TOB1 Protein Tob1 in Homo sapiens

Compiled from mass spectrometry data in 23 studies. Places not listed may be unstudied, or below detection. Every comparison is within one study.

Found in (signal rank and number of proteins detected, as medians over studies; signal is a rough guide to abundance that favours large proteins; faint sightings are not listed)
- fibroblasts (Homo sapiens with Human betaherpesvirus 5); #3400 of 6900 (1 study)
- HT-29 cells; #4300 of 9400 (2 studies, 3700 to 5000)
- MCF7 cells; #4800 of 8000 (3 studies, 4500 to 5500)
- Flp-In T-REx 293 cells; #4900 of 8300 (1 study)
- HEK293 cells; #5500 of 8700 (1 study)
- prostate cancer cells; #6400 of 9600 (1 study)

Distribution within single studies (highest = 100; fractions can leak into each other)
- LCC2 cells 100, SK-BR-3 cells 80, MCF7 cells 65, HCC1937 cells 44, down to HCC70 cells 32
- HCC1419 cells 100, T47D cells 94, MCF7 cells 79, HCC1143 cells 43, down to SUM149PT cells 19
- MDA-MB-453 cells 100, HCC1937 cells 41, SUM185PE cells 32, MDA-MB-468 cells 32, down to MDA-MB-231 cells 25
- P12-ICHIKAWA cells 100, RCH-ACV cells 84, SUP-B15 cells 73, SEM cells 71, down to TALL-104 cells 22

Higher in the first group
- human A549 cells | influenza A virus infection (18 h) vs mock | 1.6-fold (n=3)
- human HFFF-TERT fibroblasts | MG132 (from 2 h after infection) vs no MG132, in vaccinia virus infection at 12 h | 4.7-fold (n=3)
- human IMR90 lung fibroblasts | replicative senescence vs proliferative, both treated with 8 uM Bortezomib for 4 h | 1.5-fold (n=4)
- human IMR90 lung fibroblasts | 8 uM Bortezomib (4 h) vs untreated, senescent cells | 4.6-fold (n=4)
- human OPM2 multiple myeloma cells | 100 nM carfilzomib (4 h) vs DMSO | 1.4-fold (n=3)
- human OPM2 multiple myeloma cells | 3 nM carfilzomib (16 h) vs DMSO | 1.4-fold (n=3)
- human VCaP prostate cancer cells after 2 days in hormone-deprived medium | 1 nM R1881 for 14 h vs DMSO | 3.1-fold (n=3)
- human VCaP prostate cancer cells after 2 days in hormone-deprived medium | 1 nM R1881 for 28 h vs DMSO | 1.8-fold (n=3)

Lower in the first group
- human HCT116 cells with auxin-inducible degron-tagged UPF1 | auxin-induced UPF1 depletion (6 h) vs DMSO | 1.6-fold (n=4)
- human HEK cells with inducible His-tagged AFG3L2 | doxycycline-induced AFG3L2 E408Q vs uninduced (DMSO) | 1.7-fold (n=5)
- human HEK cells with inducible His-tagged SPG7 | doxycycline-induced SPG7 E409Q vs uninduced (DMSO) | 4.3-fold (n=5)
- human MCF7 breast cancer cells | tamoxifen-resistant (TAMR) vs parental, both serum-starved and unstimulated | 2.3-fold (n=3)
- human NCI-H1944 lung adenocarcinoma cells | IFN-γ (24 h) vs no IFN-γ, both with PTP4A1 siRNA | 1.5-fold (n=3)
- human PANC-1 pancreatic carcinoma cells | vvDD-IL15 vaccinia virus infection vs mock | 1.5-fold (n=4)
- human PANC-1 pancreatic carcinoma cells | vvDD-IL2 vaccinia virus infection vs mock | 1.5-fold (n=4)

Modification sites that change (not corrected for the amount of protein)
- S205 phosphorylation (P50616): human cardiac myocytes (HCM) in culture | 10% serum (10 min) vs untreated | 1.9-fold lower (n=4)
- S205 phosphorylation (P50616): human HCT116 cells | Salmonella infection (30 min) vs uninfected | 1.8-fold lower (n=3)
- S205 phosphorylation (P50616): human ML-1 cells | 10% serum (10 min) vs untreated | 2.1-fold lower (n=4)
- S268 phosphorylation (P50616): human BL-2 Burkitt lymphoma cells | 30 min anti-IgM stimulation vs unstimulated, both with DMSO solvent | 2.1-fold higher (n=2)
- S268 phosphorylation (P50616): human PANC-1 pancreatic carcinoma cells | vvDD-IL2 vaccinia virus infection vs mock | 1.4-fold lower (n=4)
- T204 phosphorylation (P50616): human MIA PaCa-2 pancreatic cancer cells | MRTX1257 (24 h) vs DMSO | 1.5-fold higher (n=4)
- T204 phosphorylation (P50616): human PANC-1 pancreatic carcinoma cells | vvDD-IL2 vaccinia virus infection vs mock | 1.8-fold lower (n=4)